**Drosophila melanogaster Grx1 – Glutaredoxin-2, mitochondrial**

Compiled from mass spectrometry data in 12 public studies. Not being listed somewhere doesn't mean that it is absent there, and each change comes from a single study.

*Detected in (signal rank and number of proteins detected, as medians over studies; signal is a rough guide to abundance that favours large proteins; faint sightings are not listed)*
- prepupa — #510 of 6900 (1 study)
- whole body — #580 of 4300 (2 studies, 470 to 690)
- head — #860 of 5300 (3 studies, 840 to 2300)
- larva — #1100 of 5100 (2 studies, 540 to 1600)
- midgut — #730 of 1900 (2 studies, 650 to 810)
- embryo — #790 of 1600 (1 study)
- female reproductive tract — #1100 of 1700 (1 study)
- testis — #2600 of 5700 (1 study)

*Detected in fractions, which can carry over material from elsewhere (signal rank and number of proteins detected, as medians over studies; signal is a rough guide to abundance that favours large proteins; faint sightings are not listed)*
- brain, mitochondria — #470 of 2000 (1 study)